**Rhodotorula toruloides RHTO_03599, Nucleolar essential protein 1**

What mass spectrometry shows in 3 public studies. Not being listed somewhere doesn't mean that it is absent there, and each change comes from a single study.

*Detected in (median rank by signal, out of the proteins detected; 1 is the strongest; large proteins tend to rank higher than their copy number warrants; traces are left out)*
- cultured cells	rank 1400 of 2800 (3 studies, 930 to 1900)

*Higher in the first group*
- Rhodotorula toruloides cells grown on xylose in batch bioreactors; 168 h late stationary phase vs 48 h exponential phase: 1.6x (n=3)

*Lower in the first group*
- Rhodotorula toruloides CBS 14 cells grown in batch bioreactor cultures under nitrogen limitation; xylose vs glucose as sole carbon source: 1.7x (n=3)